nck-1 NCK (Non-Catalytic region of tyrosine Kinase) adaptor protein family, Caenorhabditis elegans

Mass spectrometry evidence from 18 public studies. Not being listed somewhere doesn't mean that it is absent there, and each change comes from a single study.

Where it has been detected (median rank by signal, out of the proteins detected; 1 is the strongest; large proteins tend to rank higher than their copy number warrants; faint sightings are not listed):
• whole organism; no. 1300 of 3800 (7 studies, 480 to 2100)
• whole body; no. 1700 of 5100 (5 studies, 820 to 1900)
• whole animal; no. 1800 of 4700 (4 studies, 1200 to 2000)
• young adult; no. 2000 of 5200 (2 studies, 1000 to 3100)

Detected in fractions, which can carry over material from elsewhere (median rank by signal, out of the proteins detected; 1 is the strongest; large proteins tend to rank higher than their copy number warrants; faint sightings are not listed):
• whole-animal lysate, soluble fraction; no. 980 of 4000 (1 study)

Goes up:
• day 5 vs day 1 of adulthood, wild type — whole adult C. elegans worms — 1.8× (n=4)
• daf-2(e1370) vs wild type, both at day 15 of adulthood — whole adult C. elegans worms — 2× (n=4)